LOC107932824 Aldehyde oxidase GLOX1, Gossypium hirsutum

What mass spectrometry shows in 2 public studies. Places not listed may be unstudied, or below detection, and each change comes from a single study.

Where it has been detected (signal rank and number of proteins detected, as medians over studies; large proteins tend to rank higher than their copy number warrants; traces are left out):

  pollen	rank 19 of 810 (1 study)
  mature pollen	rank 46 of 4400 (1 study)
  pollen, binucleate microspore stage	rank 440 of 4500 (1 study)